Haloferax volcanii dhaM, probable phosphoenolpyruvate-protein phosphoryltransferase

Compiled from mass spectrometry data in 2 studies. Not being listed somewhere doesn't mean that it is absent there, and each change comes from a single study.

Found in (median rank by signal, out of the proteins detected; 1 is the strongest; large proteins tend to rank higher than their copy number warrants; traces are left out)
* cultured cells	#680 of 2200 (1 study)

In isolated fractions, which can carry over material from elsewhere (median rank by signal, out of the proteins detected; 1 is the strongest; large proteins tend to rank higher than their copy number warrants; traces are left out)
* cultured cells, soluble fraction	#240 of 2200 (1 study)
* cultured cells, membranes	#670 of 2200 (1 study)